COMMD8 COMM domain containing 8, Chlorocebus sabaeus

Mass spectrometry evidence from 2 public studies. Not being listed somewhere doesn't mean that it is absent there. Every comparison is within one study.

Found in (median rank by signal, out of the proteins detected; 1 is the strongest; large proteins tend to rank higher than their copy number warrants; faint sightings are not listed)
* Vero E6 cells (Chlorocebus sabaeus with Severe acute respiratory syndrome coronavirus 2) — rank 2200 of 4300 (1 study)
* Vero E6 cells — rank 2200 of 4000 (1 study)
* COS-7 cells — rank 5200 of 7900 (1 study)